== Homo sapiens TMEM97 Sigma intracellular receptor 2 (entries 1 to 271 of 542) ==

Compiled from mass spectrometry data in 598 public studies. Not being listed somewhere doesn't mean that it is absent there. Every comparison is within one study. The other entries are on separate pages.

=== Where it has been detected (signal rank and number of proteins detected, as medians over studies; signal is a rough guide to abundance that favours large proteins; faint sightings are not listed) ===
* exocrine pancreas [#22 of 5800 (2 studies, 18 to 26)]
* jejunal enteroids [#370 of 6700 (1 study)]
* HD-MB03 cells [#340 of 4300 (2 studies, 230 to 450)]
* intestinal organoid monolayers (Homo sapiens with microbial community) [#490 of 6300 (1 study)]
* exocrine pancreas parenchyma [#300 of 2500 (1 study)]
* neural stem cells [#610 of 8400 (2 studies, 120 to 1100)]
* BE(2)-C cells [#580 of 7400 (1 study)]
* pancreatic islets [#530 of 5800 (2 studies, 160 to 890)]
* pancreas [#470 of 4500 (5 studies, 79 to 1600)]
* SK-HEP-1 cells [#470 of 3600 (1 study)]
* CD8+ CAR-T cells [#730 of 6400 (1 study)]
* CD4+ CAR-T cells [#660 of 5100 (1 study)]
* 2-cell embryo [#780 of 6100 (1 study)]
* H441 cells [#870 of 7600 (3 studies, 710 to 1100)]
* MKL-1 cells (Homo sapiens with Merkel cell polyomavirus) [#630 of 3900 (1 study)]
* iPSC-derived cardiomyocyte differentiation culture [#660 of 4400 (1 study)]
* colon organoids [#900 of 7500 (1 study)]
* neural progenitor cells [#860 of 6500 (2 studies, 540 to 1200)]
* germinal vesicle oocytes [#880 of 6000 (1 study)]
* IGROV1 cells [#810 of 5200 (1 study)]
* iPSC-derived neurons [#950 of 6900 (5 studies, 620 to 1600)]
* LPS141 cells [#930 of 6600 (1 study)]
* A549-ACE2 cells (Homo sapiens with Severe acute respiratory syndrome-related coronavirus) [#870 of 5700 (1 study)]
* NCI-H660 cells [#1100 of 9500 (1 study)]
* HepaRG cells [#580 of 2400 (1 study)]
* SK-MEL-2 cells [#1000 of 6600 (1 study)]
* granulosa cells [#860 of 4600 (3 studies, 120 to 950)]
* IMR-90 cells [#1100 of 7500 (1 study)]
* HCT-15 cells [#960 of 5400 (1 study)]
* SW1463 cells [#1300 of 8600 (1 study)]
* LUHMES cells [#940 of 4700 (2 studies, 510 to 1400)]
* Calu-3 cells [#1200 of 7400 (2 studies, 670 to 1800)]
* iPSC-derived midbrain progenitor cells [#1200 of 6700 (1 study)]
* sperm [#1000 of 5000 (5 studies, 340 to 1900)]
* WaGa cells (Homo sapiens with Merkel cell polyomavirus) [#950 of 4200 (1 study)]
* CaOV3 cells [#1100 of 5000 (1 study)]
* NIH:OVCAR-3 cells [#1100 of 4900 (1 study)]
* prostate tumor orthograft (Homo sapiens with Mus musculus) [#850 of 3100 (1 study)]
* Huh-7 Lunet cells [#800 of 2700 (1 study)]
* cardiac fibroblasts [#980 of 3900 (1 study)]
* hepatocyte spheroids [#880 of 3200 (3 studies, 690 to 1900)]
* D283 Med cells [#1500 of 9600 (1 study)]
* liver metastasis [#1300 of 7000 (1 study)]
* Calu-3 cells (Homo sapiens with Severe acute respiratory syndrome coronavirus 2) [#1400 of 7400 (4 studies, 640 to 4400)]
* Caco-2 cells [#1100 of 4500 (5 studies, 580 to 1600)]
* telencephalic organoids [#1200 of 5900 (1 study)]
* trophectoderm-like cells [#1500 of 8600 (1 study)]
* LGG275 astrocytoma cells [#1200 of 5300 (1 study)]
* hepatocytes [#970 of 3500 (7 studies, 640 to 1700)]
* Huh7 cells (Homo sapiens with Severe acute respiratory syndrome coronavirus 2) [#1500 of 7600 (1 study)]
* induced pluripotent stem cells [#1500 of 7700 (13 studies, middle half 1000 to 2100)]
* HAP1 cells [#1400 of 7100 (8 studies, middle half 740 to 2300)]
* NCI-H1975 cells [#1500 of 7900 (1 study)]
* SK-N-BE(2)-C cells [#1200 of 4700 (1 study)]
* transplanted colon organoids [#1200 of 4700 (1 study)]
* HepG2 cells [#1400 of 7000 (16 studies, middle half 960 to 1600)]
* Merkel cell carcinoma xenograft tumor (Homo sapiens with Mus musculus) [#1800 of 11000 (1 study)]
* blastocyst [#1300 of 5800 (1 study)]
* DU145 cells [#1400 of 6200 (2 studies, 1100 to 1700)]
* Huh7 cells [#1500 of 7300 (10 studies, middle half 860 to 1800)]
* CuFi-5 cells [#1100 of 3700 (1 study)]
* iPSC-derived cardiac cells [#1500 of 6800 (1 study)]
* LS174T cells [#1400 of 6000 (1 study)]
* iPSC-derived dopaminergic neurons [#1700 of 8800 (1 study)]
* OVSAHO cells [#1300 of 5000 (1 study)]
* LX-2 cells [#1600 of 7300 (2 studies, 630 to 2600)]
* iPSC-derived macrophages [#1800 of 9100 (1 study)]
* limbal epithelial stem cells [#1200 of 4100 (1 study)]
* KURAMOCHI cells [#1400 of 5100 (1 study)]
* differentiated neural progenitor cells [#1500 of 5900 (1 study)]
* iPSC-derived cortical neurons [#1500 of 5500 (2 studies, 1400 to 1600)]
* liver [#1400 of 4800 (18 studies, middle half 1000 to 2200)]
* patient-derived tumoroids [#1600 of 6600 (1 study)]
* HFF-1 cells [#1500 of 5400 (3 studies, 1400 to 3600)]
* T-REx-293 cells [#1700 of 7100 (2 studies, 990 to 2400)]
* microglia [#1700 of 7200 (1 study)]
* Huh7 cells (Homo sapiens with MERS coronavirus) [#1700 of 6900 (1 study)]
* ES-2 cells [#1400 of 4800 (1 study)]
* primary hepatocytes [#1400 of 4900 (3 studies, 410 to 2100)]
* mobilized peripheral blood CD34+ cells [#1900 of 8300 (1 study)]
* T47D cells [#1600 of 5700 (4 studies, 620 to 2200)]
* pluripotent stem cells [#1600 of 5600 (1 study)]
* Panc 10.05 cells [#1600 of 5500 (1 study)]
* MEG-01 cells [#1800 of 7400 (1 study)]
* brain organoids (Homo sapiens with Oropouche virus) [#1500 of 5200 (1 study)]
* OE33 cells [#1600 of 5500 (1 study)]
* HEK293A cells [#1400 of 4400 (1 study)]
* OVCAR-3 cells [#2000 of 8700 (2 studies, 1400 to 2700)]
* colon goblet cells [#1800 of 6800 (1 study)]
* semen [#930 of 1800 (1 study)]
* pancreatic stroma [#1600 of 5300 (1 study)]
* SK-MEL-147 cells [#2000 of 8000 (1 study)]
* medulloblastoma tumor [#2000 of 8300 (1 study)]
* HEK293 cells [#1900 of 6800 (34 studies, middle half 1200 to 2700)]
* BT-549 cells [#1900 of 7000 (1 study)]
* RH36 cells [#1500 of 4300 (1 study)]
* cerebral organoids [#1900 of 6800 (5 studies, 1200 to 5300)]
* bile duct [#1500 of 4600 (1 study)]
* A431 cells [#2000 of 7900 (1 study)]
* HL-60 cells [#1700 of 5500 (2 studies, 1300 to 2200)]
* iPSC-derived cardiomyocytes [#1800 of 6000 (5 studies, 780 to 2000)]
* A2780 cells [#2000 of 7300 (3 studies, 1000 to 5100)]
* Caco-2 cells (Homo sapiens with Severe acute respiratory syndrome coronavirus 2) [#1700 of 5200 (3 studies, 960 to 2200)]
* CD8+ T cells [#1300 of 2900 (1 study)]
* liver sinusoidal endothelial cells [#2000 of 6800 (1 study)]
* glioblastoma stem cells [#1200 of 2500 (1 study)]
* RD cells [#2100 of 7700 (2 studies, 1600 to 2600)]
* cultured cancer cells [#2200 of 8300 (1 study)]
* leukemic stem/progenitor cells [#2100 of 7800 (1 study)]
* SK-OV-3 cells [#1700 of 4900 (2 studies, 1400 to 2000)]
* MIA PaCa-2 cells [#1900 of 6100 (9 studies, middle half 1400 to 2900)]
* RT-112 cells [#1200 of 2600 (1 study)]
* gastric cancer cell lines [#2100 of 7500 (1 study)]
* KG-1 cells [#1900 of 6000 (1 study)]
* melanoma cells [#2000 of 6100 (2 studies, 1800 to 2100)]
* A549 cells (Homo sapiens with Influenza A virus) [#2300 of 8600 (3 studies, 960 to 4400)]
* prostate cancer cells [#2300 of 8400 (2 studies, 2000 to 2600)]
* blood [#1500 of 3400 (1 study)]
* ChiPS4 cells [#1600 of 3900 (1 study)]
* fibroblasts [#1700 of 4700 (3 studies, 1000 to 2100)]
* HaCaT cells [#2400 of 9000 (2 studies, 1200 to 3600)]
* MCF10A cells [#2200 of 7200 (5 studies, 1100 to 4100)]
* dentate gyrus [#1800 of 4900 (1 study)]
* HT-29 cells [#2400 of 9100 (3 studies, 1200 to 3000)]
* AC16 cells [#2100 of 6500 (2 studies, 1400 to 2700)]
* N/TERT-1 keratinocytes [#2100 of 6900 (1 study)]
* prostate cancer organoids [#2200 of 7100 (1 study)]
* Kasumi-1 cells [#2000 of 5900 (1 study)]
* induced neurons [#2200 of 6700 (4 studies, 850 to 3900)]
* brain endothelial cells [#2400 of 8500 (1 study)]
* BLM cells [#2300 of 7700 (1 study)]
* HMy2.C1R cells [#2300 of 7700 (1 study)]
* OV231 cells [#2300 of 7200 (1 study)]
* CHLA-266 cells [#1400 of 2700 (1 study)]
* aortic endothelial cells [#2500 of 8600 (1 study)]
* pancreatic duct-like organoids [#1800 of 4200 (1 study)]
* Jurkat cells [#2300 of 7100 (8 studies, middle half 1000 to 3100)]
* pancreatic tumor [#2500 of 8200 (2 studies, 1300 to 3700)]
* KM12 cells [#2300 of 6700 (1 study)]
* glioma stem cells [#2600 of 8500 (2 studies, 2100 to 3100)]
* COR-L24 cells [#2600 of 8500 (1 study)]
* MOLM-13 cells [#2400 of 7600 (2 studies, 1800 to 3100)]
* JHOC-5 cells [#2300 of 6900 (2 studies, 1600 to 3000)]
* liver spheroids [#2200 of 5900 (1 study)]
* HPAC cells [#2200 of 6100 (1 study)]
* CD4+ T cells [#2500 of 7700 (2 studies, 1100 to 3900)]
* NCI-H2030 cells [#2100 of 5600 (2 studies, 1100 to 3100)]
* bladder cancer cell lines [#2000 of 4900 (1 study)]
* SW480 cells [#2400 of 6900 (5 studies, 1200 to 4800)]
* PLB-985 cells [#2200 of 5900 (1 study)]
* THP-1 cells [#2300 of 6100 (5 studies, 1600 to 3300)]
* adrenal gland [#2400 of 6900 (2 studies, 1800 to 3000)]
* glioblastoma cells [#2100 of 5400 (4 studies, 880 to 4100)]
* glioblastoma primary cells [#1600 of 3200 (1 study)]
* brain microvascular endothelial cells [#2300 of 6300 (2 studies, 1700 to 2900)]
* Hs 578T cells [#2200 of 5800 (1 study)]
* A549 cells [#2400 of 6500 (22 studies, middle half 1300 to 2800)]
* SW1710 cells [#1500 of 2500 (1 study)]
* cytotrophoblast progenitor cells [#1600 of 2900 (1 study)]
* MCF-7 cells [#2400 of 6700 (14 studies, middle half 1700 to 3000)]
* ML-2 cells [#2300 of 5800 (1 study)]
* dermal fibroblasts [#2300 of 6100 (4 studies, 1500 to 3200)]
* 293T cells [#2600 of 7600 (1 study)]
* HBLAK cells [#1500 of 2400 (1 study)]
* stem cell-derived cerebral organoids [#2200 of 5600 (1 study)]
* rectal cancer [#1900 of 4000 (1 study)]
* BT-474 cells [#2700 of 7700 (2 studies, 2400 to 2900)]
* NB4 cells [#2400 of 6000 (1 study)]
* medulloblastoma [#2700 of 7700 (2 studies, 2000 to 3500)]
* ovarian tumor [#2900 of 8900 (1 study)]
* 293T cells (Homo sapiens with Severe acute respiratory syndrome coronavirus 2) [#2700 of 7600 (1 study)]
* OE19 cells [#1800 of 3200 (1 study)]
* GAMG cells [#2600 of 7000 (2 studies, 2300 to 2900)]
* cardiac organoids [#2300 of 5200 (2 studies)]
* lung adenocarcinoma cells [#2700 of 7100 (2 studies, 1700 to 3600)]
* 22Rv1 cells [#2300 of 5200 (5 studies, 860 to 3500)]
* T cells [#2100 of 4400 (3 studies, 320 to 3500)]
* urinary bladder [#2100 of 4600 (1 study)]
* ME-1 cells [#2400 of 5800 (1 study)]
* K562 cells [#2700 of 7000 (12 studies, middle half 1900 to 3400)]
* A549 cells (Homo sapiens with Simian adenovirus Y25 with Severe acute respiratory syndrome coronavirus 2) [#2600 of 6400 (1 study)]
* lung endothelial cells [#3000 of 8500 (1 study)]
* SaOS-2 cells [#2700 of 7000 (1 study)]
* frontal lobe [#1700 of 3000 (1 study)]
* VCaP cells [#2500 of 6300 (2 studies, 1300 to 3800)]
* MM1 cells [#2500 of 5900 (3 studies, 2000 to 3300)]
* lung tumor [#2700 of 6800 (2 studies, 1900 to 3500)]
* MV4-11 cells [#2700 of 6700 (5 studies, 760 to 3100)]
* SKM-1 cells [#2500 of 6000 (1 study)]
* PC-3 cells [#2800 of 7200 (6 studies, 2200 to 4200)]
* MDA-MB-231 cells [#2500 of 5900 (14 studies, middle half 1700 to 3200)]
* PeTa cells [#2000 of 3700 (1 study)]
* KG-1a cells [#2600 of 6000 (1 study)]
* T24 cells [#2900 of 7700 (2 studies, 2700 to 3100)]
* kidney endothelial cells [#3100 of 8500 (1 study)]
* AGS cells [#2400 of 5300 (3 studies, 2200 to 3200)]
* HT-1080 cells [#2700 of 6600 (4 studies, 1900 to 5200)]
* SNU-387 cells [#2700 of 6300 (2 studies, 2300 to 3000)]
* liver endothelial cells [#3100 of 8400 (1 study)]
* NB1 cells [#3100 of 8300 (2 studies, 1600 to 4500)]
* SK-N-BE(2) cells [#2700 of 6600 (2 studies, 2300 to 3200)]
* BT-20 cells [#3000 of 8100 (1 study)]
* A673 cells [#2600 of 5900 (2 studies, 2600 to 2700)]
* NT2-D1 cells [#2400 of 4800 (1 study)]
* DLD-1 cells [#3300 of 8900 (3 studies, 1800 to 3300)]
* HSMM-C3 cells [#2200 of 4100 (1 study)]
* Ramos cells [#2800 of 6700 (2 studies, 1800 to 3900)]
* cardiac endothelial cells [#3200 of 8400 (1 study)]
* SCC61 cells [#2000 of 3300 (1 study)]
* patient-derived glioblastoma cells [#2200 of 4100 (1 study)]
* colorectal cancer organoids [#2800 of 6300 (2 studies, 2300 to 3300)]
* U2OS cells [#2900 of 6700 (11 studies, middle half 1900 to 3700)]
* epidermal keratinocytes [#2000 of 3400 (2 studies, 2000 to 2100)]
* SW1990 cells [#3000 of 7000 (1 study)]
* iPSC-derived myoblasts [#2700 of 5700 (1 study)]
* SeAx cells [#2100 of 3500 (1 study)]
* iPS cells [#2400 of 4300 (3 studies, 2000 to 2500)]
* LNCaP cells [#2900 of 6400 (4 studies, 1100 to 4000)]
* QBI-293 cells [#3000 of 7000 (1 study)]
* iPSC-derived neural cells [#3300 of 8300 (1 study)]
* SH-SY5Y cells [#3100 of 7500 (11 studies, middle half 2400 to 4600)]
* Huh7 xenograft tumor (Homo sapiens with Mus musculus) [#2400 of 4400 (1 study)]
* RS4;11 cells [#2800 of 5800 (1 study)]
* keratinocytes [#2200 of 3800 (1 study)]
* Huh7 cells (Homo sapiens with SARS coronavirus) [#2900 of 6500 (1 study)]
* retinal pigment epithelium [#3100 of 7100 (1 study)]
* podocytes [#2000 of 2900 (1 study)]
* hepatic stellate cells [#2900 of 6400 (1 study)]
* U251 cells [#3000 of 6600 (2 studies, 2200 to 3700)]
* 3D bone model [#2100 of 3300 (1 study)]
* neurons [#2800 of 5800 (1 study)]
* pancreatic ductal adenocarcinoma xenograft (Homo sapiens with Mus musculus) [#2000 of 2800 (1 study)]
* double-positive cells [#2800 of 5800 (1 study)]
* A549 cells (Homo sapiens with Influenza B virus) [#2700 of 5300 (1 study)]
* iPSC-derived endothelial cells [#3100 of 6700 (1 study)]
* iPSC-derived astrocytes (Homo sapiens with JC polyomavirus) [#3300 of 7600 (1 study)]
* OECM-1 cells [#3100 of 6700 (1 study)]
* enteroids [#3000 of 6300 (1 study)]
* blood outgrowth endothelial cells [#3400 of 8300 (1 study)]
* OCI-AML3 cells [#2700 of 5100 (2 studies, 1600 to 3800)]
* cervical squamous cell carcinoma cells [#3000 of 6300 (1 study)]
* HEK293T cells [#3000 of 6300 (19 studies, middle half 2000 to 3400)]
* Ishikawa cells [#2400 of 3900 (1 study)]
* cerebellum [#2300 of 3700 (1 study)]
* iPSC-derived retinal pigment epithelium [#3300 of 7600 (1 study)]
* SK-N-BE(2) cells (Homo sapiens with Human alphaherpesvirus 3) [#2900 of 5600 (1 study)]
* endothelial colony forming cells [#3500 of 8300 (1 study)]
* skin [#2400 of 3800 (2 studies, 1700 to 3000)]
* MO3.13 cells [#2200 of 3200 (1 study)]
* MFM223 and MDA-MB-231 cells [#3200 of 6900 (1 study)]
* IMR-32 cells [#2200 of 3200 (1 study)]
* A375R cells [#2900 of 5600 (1 study)]
* anterior lens capsule [#2900 of 5500 (1 study)]
* iPSC-derived astrocytes [#3200 of 6800 (4 studies, 2500 to 4200)]
* H4 neuroglioma cells [#2300 of 3500 (1 study)]
* stem cell-derived cardiomyocyte aggregates [#2500 of 4000 (1 study)]
* OKF6/TERT1 cells [#2600 of 4100 (1 study)]
* SUM159PT cells [#3000 of 5600 (2 studies, 2500 to 3400)]
* HepAD38 cells [#2600 of 4400 (1 study)]
* LS1034 cells [#3500 of 7900 (1 study)]
* A549 cells (Homo sapiens with Human adenovirus C serotype 5) [#3000 of 5600 (1 study)]
* OCI-AML5 cells [#3100 of 5900 (1 study)]
* lymphoma cell lines [#3800 of 9100 (1 study)]
* pancreatic cancer cell lines [#2400 of 3500 (1 study)]
* dermal microvascular endothelial cells [#3300 of 6700 (2 studies, 2100 to 4500)]
* myotubes [#2800 of 4800 (1 study)]
* C-28/I2 cells [#2500 of 3800 (1 study)]
* HCT116 cells [#3200 of 6300 (11 studies, middle half 2800 to 3600)]
* Mast97 cells [#3800 of 8700 (1 study)]
* SET-2 cells [#3200 of 5900 (1 study)]
* SD-1 cells [#3100 of 5700 (1 study)]